PRPSAP1 Phosphoribosyl pyrophosphate synthetase associated protein 1, Felis catus

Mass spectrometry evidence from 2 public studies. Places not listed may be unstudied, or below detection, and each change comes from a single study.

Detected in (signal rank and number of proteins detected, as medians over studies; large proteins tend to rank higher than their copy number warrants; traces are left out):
* oocytes | rank 660 of 3200 (1 study)
* renal medulla | rank 1100 of 2400 (1 study)
* renal cortex | rank 1400 of 2600 (1 study)